**SM 18:2;O2/22:1**

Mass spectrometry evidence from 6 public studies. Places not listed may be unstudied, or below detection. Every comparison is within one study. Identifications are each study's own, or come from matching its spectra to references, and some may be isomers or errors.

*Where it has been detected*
* blood plasma (Homo sapiens): 2 studies
* superior frontal grey matter (Homo sapiens): 1 study
* superior frontal white matter (Homo sapiens): 1 study
* superior parietal grey matter (Homo sapiens): 1 study
* superior parietal white matter (Homo sapiens): 1 study
* lung (Mus musculus): 1 study
* lung (Mus musculus with Mycobacterium tuberculosis): 1 study
* cultured cells (Trypanosoma brucei brucei): 1 study

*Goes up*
* MMV689028 (0.5 µM, 5 h) vs DMSO [cultured bloodstream-form Trypanosoma brucei brucei strain 427 cells]: 1.8x (n=4)
* MMV689029 (0.5 µM, 5 h) vs DMSO [cultured bloodstream-form Trypanosoma brucei brucei strain 427 cells]: 1.8x (n=4)
* colorectal cancer vs healthy controls [human feces]: 4.1x (n=30)

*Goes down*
* MMV688796 (0.5 µM, 5 h) vs DMSO [cultured bloodstream-form Trypanosoma brucei brucei strain 427 cells]: 1.9x (n=3)